**Chaetomium thermophilum CTHT_0045260 Tyrosine--tRNA ligase**

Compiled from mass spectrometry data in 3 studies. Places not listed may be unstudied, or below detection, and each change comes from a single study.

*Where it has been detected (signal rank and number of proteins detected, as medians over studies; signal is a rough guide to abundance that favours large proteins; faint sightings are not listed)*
- cultured cells [rank 310 of 5000 (1 study)]
- mycelium [rank 400 of 3700 (1 study)]

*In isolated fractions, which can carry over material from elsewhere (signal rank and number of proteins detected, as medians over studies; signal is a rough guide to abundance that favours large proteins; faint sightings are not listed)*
- cultured cells, high-molecular-weight SEC fractions [rank 540 of 3000 (1 study)]